## Small molecules identified in bronchoalveolar lavage fluid from healthy mice by positive-mode LC-MS/MS

Bronchoalveolar lavage washes the airways and alveoli with fluid, recovering the lining fluid and the small molecules dissolved in it. These samples come from healthy, untreated mice that served as the baseline in a study of acute respiratory distress syndrome (ARDS) treated with engineered extracellular vesicles. Extracts were separated on a reversed-phase C18 column and compounds were named by matching their fragment spectra to reference libraries.

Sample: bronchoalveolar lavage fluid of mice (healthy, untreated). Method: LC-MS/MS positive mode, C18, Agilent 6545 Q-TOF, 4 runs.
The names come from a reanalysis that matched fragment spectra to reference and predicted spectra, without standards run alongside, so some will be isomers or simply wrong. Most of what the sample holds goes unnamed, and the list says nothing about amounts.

- Methionine; found in 4 of 4 runs
- Citric acid; found in 3 of 4 runs
- Uric acid; found in 2 of 4 runs
- Urocanic acid; found in 2 of 4 runs

The identified compounds include ordinary constituents of extracellular fluid: the amino acid methionine, the citric acid cycle intermediate citrate, uric acid, and urocanic acid, which forms when histidine is broken down. Uric acid is one of the antioxidants found in the fluid lining the lung. Lavage dilutes the lining fluid considerably, and this short list of confident library matches leaves out many common metabolites.